HexCer 24:0;O

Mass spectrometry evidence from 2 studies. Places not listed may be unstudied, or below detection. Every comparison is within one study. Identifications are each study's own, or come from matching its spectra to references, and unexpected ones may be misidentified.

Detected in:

- epididymal adipose tissue (Mus musculus) | 1 study
- cerebral cortex (Mus musculus) | 1 study
- liver (Mus musculus) | 1 study
- skeletal muscle (Mus musculus) | 1 study

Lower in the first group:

- liver of male C57BL/6J mice | aged (112 weeks) vs young (8 weeks) | 1.7x (n=5)